PCCA (Propionyl-CoA carboxylase alpha chain, mitochondrial), Macaca fascicularis [A0A7N9CFZ0]

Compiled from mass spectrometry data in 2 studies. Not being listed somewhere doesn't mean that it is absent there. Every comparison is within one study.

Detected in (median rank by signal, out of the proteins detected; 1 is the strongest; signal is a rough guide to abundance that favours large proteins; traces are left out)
• cerebral cortex; #960 of 5300 (1 study)
• spinal cord; #990 of 5200 (1 study)

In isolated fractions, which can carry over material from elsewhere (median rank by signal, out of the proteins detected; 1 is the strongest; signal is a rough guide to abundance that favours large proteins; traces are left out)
• cerebral cortex, synaptosomes; #1300 of 7900 (1 study)